# Os03g0804200 (Os03g0804200 protein) in Oryza sativa

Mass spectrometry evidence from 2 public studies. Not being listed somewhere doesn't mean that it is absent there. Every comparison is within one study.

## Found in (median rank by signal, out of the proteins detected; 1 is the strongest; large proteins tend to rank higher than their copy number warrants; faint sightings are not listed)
  shoot [no. 830 of 4300 (1 study)]
  shoot (Oryza sativa with Rhizoctonia solani) [no. 860 of 4300 (1 study)]
  seedling [no. 1400 of 4200 (1 study)]

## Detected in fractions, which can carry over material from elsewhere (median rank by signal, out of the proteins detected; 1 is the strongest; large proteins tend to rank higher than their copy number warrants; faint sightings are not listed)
  shoot, extracellular vesicles [no. 160 of 3900 (1 study)]
  shoot, extracellular vesicles (Oryza sativa with Rhizoctonia solani) [no. 190 of 3300 (1 study)]